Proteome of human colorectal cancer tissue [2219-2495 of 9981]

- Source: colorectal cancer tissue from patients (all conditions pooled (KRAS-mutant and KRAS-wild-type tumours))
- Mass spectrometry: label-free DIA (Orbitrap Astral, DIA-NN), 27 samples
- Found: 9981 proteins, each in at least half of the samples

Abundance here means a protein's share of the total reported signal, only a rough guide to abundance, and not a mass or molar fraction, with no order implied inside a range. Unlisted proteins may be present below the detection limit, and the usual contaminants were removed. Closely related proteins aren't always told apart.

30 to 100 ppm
- AACS, Acetoacetyl-CoA synthetase [Q86V21]
- AAMDC, Mth938 domain-containing protein [Q9H7C9]
- AAMP, Angio-associated migratory cell protein [Q13685]
- ACACA, Acetyl-CoA carboxylase 1 [Q13085]
- ACAD9, Complex I assembly factor ACAD9, mitochondrial [Q9H845]
- ACSS1, Acetyl-coenzyme A synthetase 2-like, mitochondrial [Q9NUB1]
- ACTR1B, Beta-centractin [P42025]
- ADAM10, Disintegrin and metalloproteinase domain-containing protein 10 [O14672]
- ADGRE5, Adhesion G protein-coupled receptor E5 [P48960]
- AFM, Afamin [P43652]
- AGK, Acylglycerol kinase, mitochondrial [Q53H12]
- AHNAK2, Protein AHNAK2 [Q8IVF2]
- ALDH3A2, Aldehyde dehydrogenase family 3 member A2 [P51648]
- ALDH4A1, Delta-1-pyrroline-5-carboxylate dehydrogenase, mitochondrial [P30038]
- ANXA13, Annexin A13 [P27216]
- AOC1, Diamine oxidase [copper-containing] [P19801]
- AP1M2, AP-1 complex subunit mu-2 [Q9Y6Q5]
- AP3D1, AP-3 complex subunit delta-1 [O14617]
- AP3M1, AP-3 complex subunit mu-1 [Q9Y2T2]
- AP3S1, AP-3 complex subunit sigma-1 [Q92572]
- APOC2, Apolipoprotein C-II [P02655]
- APPL1, DCC-interacting protein 13-alpha [Q9UKG1]
- ARHGEF6, Rho guanine nucleotide exchange factor 6 [Q15052]
- ARPIN, Arpin [Q7Z6K5]
- ATAD1, Outer mitochondrial transmembrane helix translocase [Q8NBU5]
- ATG3, Ubiquitin-like-conjugating enzyme ATG3 [Q9NT62]
- ATP2B4, Plasma membrane calcium-transporting ATPase 4 [P23634]
- ATP6V1H, V-type proton ATPase subunit H [Q9UI12]
- ATXN10, Ataxin-10 [Q9UBB4]
- AZU1, Azurocidin [P20160]
- BAX, Apoptosis regulator BAX [Q07812]
- BCKDHB, 2-oxoisovalerate dehydrogenase subunit beta, mitochondrial [P21953]
- BID, BH3-interacting domain death agonist [P55957]
- BPGM, Bisphosphoglycerate mutase [P07738]
- BPNT2, Golgi-resident adenosine 3',5'-bisphosphate 3'-phosphatase [Q9NX62]
- C11orf68, UPF0696 protein C11orf68 [Q9H3H3]
- CASK, Peripheral plasma membrane protein CASK [O14936]
- CASP7, Caspase-7 [P55210]
- CAVIN3, Caveolae-associated protein 3 [Q969G5]
- CCDC22, Coiled-coil domain-containing protein 22 [O60826]
- CCDC51, Mitochondrial potassium channel [Q96ER9]
- CDK11A, Cyclin-dependent kinase 11A [Q9UQ88]
- CELF1, CUGBP Elav-like family member 1 [Q92879]
- CFI, Complement factor I [P05156]
- CHERP, Calcium homeostasis endoplasmic reticulum protein [Q8IWX8]
- CHMP4A, Charged multivesicular body protein 4a [Q9BY43]
- CLASP2, CLIP-associating protein 2 [O75122]
- CLCA4, Calcium-activated chloride channel regulator 4 [Q14CN2]
- CLEC3B, Tetranectin [P05452]
- COL7A1, Collagen alpha-1(VII) chain [Q02388]
- COPG2, Coatomer subunit gamma-2 [Q9UBF2]
- COPS3, COP9 signalosome complex subunit 3 [Q9UNS2]
- COPS4, COP9 signalosome complex subunit 4 [Q9BT78]
- COQ6, Ubiquinone biosynthesis monooxygenase COQ6, mitochondrial [Q9Y2Z9]
- COX20, Cytochrome c oxidase assembly protein COX20, mitochondrial [Q5RI15]
- CREB1, Cyclic AMP-responsive element-binding protein 1 [P16220]
- CSTF2T, Cleavage stimulation factor subunit 2 tau variant [Q9H0L4]
- CTBS, Di-N-acetylchitobiase [Q01459]
- CTNNBL1, Beta-catenin-like protein 1 [Q8WYA6]
- CTPS1, CTP synthase 1 [P17812]
- CTPS2, CTP synthase 2 [Q9NRF8]
- CYB5R1, NADH-cytochrome b5 reductase 1 [Q9UHQ9]
- CYGB, Cytoglobin [Q8WWM9]
- DAG1, Dystroglycan 1 [Q14118]
- DGLUCY, D-glutamate cyclase, mitochondrial [Q7Z3D6]
- DHCR7, 7-dehydrocholesterol reductase [Q9UBM7]
- DHRS4, Dehydrogenase/reductase SDR family member 4 [Q9BTZ2]
- DIS3, Exosome complex exonuclease RRP44 [Q9Y2L1]
- DLG1, Disks large homolog 1 [Q12959]
- DMBT1, Scavenger receptor cysteine-rich domain-containing protein DMBT1 [Q9UGM3]
- DPYSL5, Dihydropyrimidinase-related protein 5 [Q9BPU6]
- DTYMK, Thymidylate kinase [P23919]
- DUSP3, Dual specificity protein phosphatase 3 [P51452]
- ECPAS, Proteasome adapter and scaffold protein ECM29 [Q5VYK3]
- EIF2A, Eukaryotic translation initiation factor 2A [Q9BY44]
- EIF2AK2, Interferon-induced, double-stranded RNA-activated protein kinase [P19525]
- EIF2B3, Translation initiation factor eIF2B subunit gamma [Q9NR50]
- EIF4G3, Eukaryotic translation initiation factor 4 gamma 3 [O43432]
- ENDOD1, Endonuclease domain-containing 1 protein [O94919]
- EPS8L2, Epidermal growth factor receptor kinase substrate 8-like protein 2 [Q9H6S3]
- ESYT2, Extended synaptotagmin 2 [H7BXI1]
- EVL, Ena/VASP-like protein [Q9UI08]
- EVPL, Envoplakin [Q92817]
- FAM3C, Protein FAM3C [Q92520]
- FBLIM1, Filamin-binding LIM protein 1 [Q8WUP2]
- FCRLA, Fc receptor-like A [Q7L513]
- FGL2, Fibroleukin [Q14314]
- FMNL1, Formin-like protein 1 [O95466]
- GALNT2, Polypeptide N-acetylgalactosaminyltransferase 2 [Q10471]
- GALNT5, Polypeptide N-acetylgalactosaminyltransferase 5 [Q7Z7M9]
- GBA1, Lysosomal acid glucosylceramidase [P04062]
- GBP2, Guanylate-binding protein 2 [P32456]
- GCC2, GRIP and coiled-coil domain-containing protein 2 [Q8IWJ2]
- GCLC, Glutamate--cysteine ligase catalytic subunit [P48506]
- GCSH, Glycine cleavage system H protein, mitochondrial [P23434]
- GLYR1, Cytokine-like nuclear factor N-PAC [Q49A26]
- GNAQ, Guanine nucleotide-binding protein G(q) subunit alpha [P50148]
- GNE, Bifunctional UDP-N-acetylglucosamine 2-epimerase/N-acetylmannosamine kinase [Q9Y223]
- GNS, N-acetylglucosamine-6-sulfatase [P15586]
- GOLM2, Protein GOLM2 [Q6P4E1]
- GPRIN3, G protein-regulated inducer of neurite outgrowth 3 [Q6ZVF9]
- GPS1, COP9 signalosome complex subunit 1 [Q13098]
- GSTM2, Glutathione S-transferase Mu 2 [P28161]
- GUK1, Guanylate kinase [Q16774]
- H1-10, Histone H1.10 [Q92522]
- HAGH, Hydroxyacylglutathione hydrolase, mitochondrial [Q16775]
- HDGFL3, Hepatoma-derived growth factor-related protein 3 [Q9Y3E1]
- HMGN2, Non-histone chromosomal protein HMG-17 [P05204]
- HSD17B8, (3R)-3-hydroxyacyl-CoA dehydrogenase [Q92506]
- HSPB6, Heat shock protein beta-6 [O14558]
- HUWE1, E3 ubiquitin-protein ligase HUWE1 [Q7Z6Z7]
- IFITM3, Interferon-induced transmembrane protein 3 [Q01628]
- IGBP1, Immunoglobulin-binding protein 1 [P78318]
- IL16, Pro-interleukin-16 [Q14005]
- INF2, Inverted formin-2 [Q27J81]
- INPP5F, Phosphatidylinositide phosphatase SAC2 [Q9Y2H2]
- JMJD1C, Probable JmjC domain-containing histone demethylation protein 2C [Q15652]
- JTB, Protein JTB [O76095]
- KANK1, KN motif and ankyrin repeat domain-containing protein 1 [Q14678]
- KCTD16, BTB/POZ domain-containing protein KCTD16 [Q68DU8]
- KDSR, 3-ketodihydrosphingosine reductase [Q06136]
- KIF13B, Kinesin-like protein KIF13B [Q9NQT8]
- KPNA6, Importin subunit alpha-7 [O60684]
- KRAS, GTPase KRas [P01116]
- L2HGDH, L-2-hydroxyglutarate dehydrogenase, mitochondrial [Q9H9P8]
- LMOD1, Leiomodin-1 [P29536]
- LRPAP1, Alpha-2-macroglobulin receptor-associated protein [P30533]
- LSS, Lanosterol synthase [P48449]
- LTBP4, Latent-transforming growth factor beta-binding protein 4 [Q8N2S1]
- MACROH2A2, Core histone macro-H2A.2 [Q9P0M6]
- MAGT1, Dolichyl-diphosphooligosaccharide--protein glycosyltransferase subunit MAGT1 [Q9H0U3]
- MAN1C1, Mannosyl-oligosaccharide 1,2-alpha-mannosidase IC [Q9NR34]
- MAN2C1, Alpha-mannosidase 2C1 [Q9NTJ4]
- MAP1S, Microtubule-associated protein 1S [Q66K74]
- MAPRE2, Microtubule-associated protein RP/EB family member 2 [Q15555]
- MAVS, Mitochondrial antiviral-signaling protein [Q7Z434]
- MCCC1, Methylcrotonoyl-CoA carboxylase subunit alpha, mitochondrial [Q96RQ3]
- MCM4, DNA replication licensing factor MCM4 [P33991]
- MCM6, DNA replication licensing factor MCM6 [Q14566]
- ME1, NADP-dependent malic enzyme [P48163]
- MECP2, Methyl-CpG-binding protein 2 [P51608]
- METAP2, Methionine aminopeptidase 2 [P50579]
- MICOS10, MICOS complex subunit MIC10 [Q5TGZ0]
- MICOS13, MICOS complex subunit MIC13 [Q5XKP0]
- MIEN1, Migration and invasion enhancer 1 [Q9BRT3]
- MINK1, Misshapen-like kinase 1 [Q8N4C8]
- MOB1B, MOB kinase activator 1B [Q7L9L4]
- MPC2, Mitochondrial pyruvate carrier 2 [O95563]
- MRPL37, Large ribosomal subunit protein mL37 [Q9BZE1]
- MRPL38, Large ribosomal subunit protein mL38 [Q96DV4]
- MRPS18A, Large ribosomal subunit protein mL66 [Q9NVS2]
- MRPS23, Small ribosomal subunit protein mS23 [Q9Y3D9]
- MRPS27, Small ribosomal subunit protein mS27 [Q92552]
- MRPS30, Large ribosomal subunit protein mL65 [Q9NP92]
- MRTO4, mRNA turnover protein 4 homolog [Q9UKD2]
- MTCH1, Mitochondrial carrier homolog 1 [Q9NZJ7]
- MYO1E, Unconventional myosin-Ie [Q12965]
- NADK2, NAD kinase 2, mitochondrial [Q4G0N4]
- NAGA, Alpha-N-acetylgalactosaminidase [P17050]
- NARS2, Asparaginyl-tRNA synthetase [Q96I59]
- NDUFA3, NADH dehydrogenase [ubiquinone] 1 alpha subcomplex subunit 3 [O95167]
- NECAP2, Adaptin ear-binding coat-associated protein 2 [Q9NVZ3]
- NFKB1, Nuclear factor NF-kappa-B p105 subunit [P19838]
- NHP2, H/ACA ribonucleoprotein complex subunit 2 [Q9NX24]
- NIF3L1, NIF3-like protein 1 [Q9GZT8]
- NMNAT1, Nicotinamide/nicotinic acid mononucleotide adenylyltransferase 1 [Q9HAN9]
- NOL11, Nucleolar protein 11 [Q9H8H0]
- NPTN, Neuroplastin [Q9Y639]
- NTPCR, Cancer-related nucleoside-triphosphatase [Q9BSD7]
- NUDCD1, NudC domain-containing protein 1 [Q96RS6]
- NUP54, Nucleoporin p54 [Q7Z3B4]
- P4HA1, Prolyl 4-hydroxylase subunit alpha-1 [P13674]
- PAK1, Serine/threonine-protein kinase PAK 1 [Q13153]
- PAPSS1, Bifunctional 3'-phosphoadenosine 5'-phosphosulfate synthase 1 [O43252]
- PAXX, Protein PAXX [Q9BUH6]
- PBXIP1, Pre-B-cell leukemia transcription factor-interacting protein 1 [Q96AQ6]
- PCNP, PEST proteolytic signal-containing nuclear protein [Q8WW12]
- PDLIM4, PDZ and LIM domain protein 4 [P50479]
- PEX19, Peroxisomal biogenesis factor 19 [P40855]
- PFKM, ATP-dependent 6-phosphofructokinase, muscle type [P08237]
- PGAM5, Serine/threonine-protein phosphatase PGAM5, mitochondrial [Q96HS1]
- PGGT1B, Geranylgeranyl transferase type-1 subunit beta [P53609]
- PIK3C3, Phosphatidylinositol 3-kinase catalytic subunit type 3 [Q8NEB9]
- PIN1, Peptidyl-prolyl cis-trans isomerase NIMA-interacting 1 [Q13526]
- PITRM1, Presequence protease, mitochondrial [Q5JRX3]
- PLEKHO2, Pleckstrin homology domain-containing family O member 2 [Q8TD55]
- PLXNB2, Plexin-B2 [O15031]
- PMVK, Phosphomevalonate kinase [Q15126]
- POFUT1, GDP-fucose protein O-fucosyltransferase 1 [Q9H488]
- POGLUT3, Protein O-glucosyltransferase 3 [Q7Z4H8]
- POLD1, DNA polymerase delta catalytic subunit [P28340]
- PPP1CC, Serine/threonine-protein phosphatase PP1-gamma catalytic subunit [P36873]
- PPP1R8, Nuclear inhibitor of protein phosphatase 1 [Q12972]
- PPP2R2A, Serine/threonine-protein phosphatase 2A 55 kDa regulatory subunit B alpha isoform [P63151]
- PPP3CA, Protein phosphatase 3 catalytic subunit alpha [Q08209]
- PPP4C, Serine/threonine-protein phosphatase 4 catalytic subunit [P60510]
- PRKACA, cAMP-dependent protein kinase catalytic subunit alpha [P17612]
- PRKAG1, 5'-AMP-activated protein kinase subunit gamma-1 [P54619]
- PRPF6, Pre-mRNA-processing factor 6 [O94906]
- PRR12, Proline-rich protein 12 [Q9ULL5]
- PRXL2A, Peroxiredoxin-like 2A [Q9BRX8]
- PTPN11, Tyrosine-protein phosphatase non-receptor type 11 [Q06124]
- PYCR2, Pyrroline-5-carboxylate reductase 2 [Q96C36]
- RAB23, Ras-related protein Rab-23 [Q9ULC3]
- RAB31, Ras-related protein Rab-31 [Q13636]
- RABL6, Rab-like protein 6 [Q3YEC7]
- RAD18, E3 ubiquitin-protein ligase RAD18 [Q9NS91]
- RAD23A, UV excision repair protein RAD23 homolog A [P54725]
- RAE1, mRNA export factor RAE1 [P78406]
- RAP2B, Ras-related protein Rap-2b [P61225]
- RBM47, RNA-binding protein 47 [A0AV96]
- RDH14, Retinol dehydrogenase 14 [Q9HBH5]
- RIDA, 2-iminobutanoate/2-iminopropanoate deaminase [P52758]
- RNF114, E3 ubiquitin-protein ligase RNF114 [Q9Y508]
- RNF213, E3 ubiquitin-protein ligase RNF213 [Q63HN8]
- RPA3, Replication protein A 14 kDa subunit [P35244]
- RPAP3, RNA polymerase II-associated protein 3 [Q9H6T3]
- RPS6KA1, Ribosomal protein S6 kinase alpha-1 [Q15418]
- SART3, Spliceosome associated factor 3, U4/U6 recycling protein [Q15020]
- SCPEP1, Retinoid-inducible serine carboxypeptidase [Q9HB40]
- SEC24A, Protein transport protein Sec24A [O95486]
- SEC62, Translocation protein SEC62 [Q99442]
- SEC63, Translocation protein SEC63 homolog [Q9UGP8]
- SEPTIN10, Septin-10 [Q9P0V9]
- SERPIND1, Heparin cofactor 2 [P05546]
- SF3B4, Splicing factor 3B subunit 4 [Q15427]
- SLC25A20, Mitochondrial carnitine/acylcarnitine carrier protein [O43772]
- SMOC1, SPARC-related modular calcium-binding protein 1 [Q9H4F8]
- SNAP23, Synaptosomal-associated protein 23 [O00161]
- SNX1, Sorting nexin-1 [Q13596]
- SORBS2, Sorbin and SH3 domain containing 2 [A0A8Q3WLU7]
- SPON1, Spondin-1 [Q9HCB6]
- SPRYD4, SPRY domain-containing protein 4 [Q8WW59]
- SPTLC1, Serine palmitoyltransferase 1 [O15269]
- SRPRA, Signal recognition particle receptor subunit alpha [P08240]
- SRRM1, Serine/arginine repetitive matrix protein 1 [Q8IYB3]
- ST14, Suppressor of tumorigenicity 14 protein [Q9Y5Y6]
- STIM1, Stromal interaction molecule 1 [Q13586]
- STK3, Serine/threonine-protein kinase 3 [Q13188]
- STXBP3, Syntaxin-binding protein 3 [O00186]
- SYK, Tyrosine-protein kinase SYK [P43405]
- SYNJ2, Synaptojanin-2 [O15056]
- TANGO2, Transport and Golgi organization protein 2 homolog [Q6ICL3]
- TATDN1, Deoxyribonuclease TATDN1 [Q6P1N9]
- TCERG1, Transcription elongation regulator 1 [O14776]
- THYN1, Thymocyte nuclear protein 1 [Q9P016]
- TIMM10, Mitochondrial import inner membrane translocase subunit Tim10 [P62072]
- TIMM8A, Mitochondrial import inner membrane translocase subunit Tim8 A [O60220]
- TIMP1, Metalloproteinase inhibitor 1 [P01033]
- TKFC, Triokinase/FMN cyclase [Q3LXA3]
- TMEM14C, Transmembrane protein 14C [Q9P0S9]
- TMEM167A, Protein kish-A [Q8TBQ9]
- TOMM34, Mitochondrial import receptor subunit TOM34 [Q15785]
- TOP2B, DNA topoisomerase 2-beta [Q02880]
- TP53I11, Tumor protein p53-inducible protein 11 [O14683]
- TSPAN1, Tetraspanin-1 [O60635]
- TUBAL3, Tubulin alpha chain-like 3 [A6NHL2]
- TUBB4A, Tubulin beta-4A chain [P04350]
- TUBG1, Tubulin gamma-1 chain [P23258]
- UAP1, UDP-N-acetylhexosamine pyrophosphorylase [Q16222]
- UBA3, NEDD8-activating enzyme E1 catalytic subunit [Q8TBC4]
- UBA6, Ubiquitin-like modifier-activating enzyme 6 [A0AVT1]
- UBTF, Nucleolar transcription factor 1 [P17480]
- UFC1, Ubiquitin-fold modifier-conjugating enzyme 1 [Q9Y3C8]
- UFD1, Ubiquitin recognition factor in ER-associated degradation protein 1 [Q92890]
- URB2, Unhealthy ribosome biogenesis protein 2 homolog [Q14146]
- UROD, Uroporphyrinogen decarboxylase [P06132]
- USP6NL, USP6 N-terminal-like protein [Q92738]
- VIPAS39, Spermatogenesis-defective protein 39 homolog [Q9H9C1]
- VPS28, Vacuolar protein sorting-associated protein 28 homolog [Q9UK41]
- VWF, von Willebrand factor [P04275]
- WASH3P/WASH2P, Putative WAS protein family homolog 3 [C4AMC7]
- WASHC2C, WASH complex subunit 2C [Q9Y4E1]
- WBP2, WW domain-binding protein 2 [Q969T9]
- YIPF4, Protein YIPF4 [Q9BSR8]
- ZC3HAV1, Zinc finger CCCH-type antiviral protein 1 [Q7Z2W4]
- ZFR, Zinc finger RNA-binding protein [Q96KR1]